**PP_1598 (Zinc metalloprotease), Pseudomonas putida**

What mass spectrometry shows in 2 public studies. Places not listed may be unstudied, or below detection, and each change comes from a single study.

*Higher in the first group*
* Pseudomonas putida KT2440 wild-type strain cultures; acetate vs glucose as carbon source: 2.3-fold (n=3)

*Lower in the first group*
* Pseudomonas putida KT2440 engineered strain 2595; 24 h vs 8 h in deepwell plates: quantified only in deepwell 8 h (n=3)
* Pseudomonas putida KT2440 engineered strain 2595; 24 h vs 8 h in tubes: quantified only in tube 8 h (n=3)
* Pseudomonas putida KT2440 engineered strain 2595; 48 h vs 8 h in tubes: quantified only in tube 8 h (n=3)